Title: Ano2 (Anoctamin-2) in Mus musculus

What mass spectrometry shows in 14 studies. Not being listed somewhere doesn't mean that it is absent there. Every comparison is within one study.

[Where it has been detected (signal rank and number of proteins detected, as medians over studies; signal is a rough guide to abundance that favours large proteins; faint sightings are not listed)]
retina	#1400 of 4500 (11 studies, middle half 1100 to 2000)
neural retina	#2200 of 6200 (2 studies, 2100 to 2300)
striatum	#4500 of 8800 (1 study)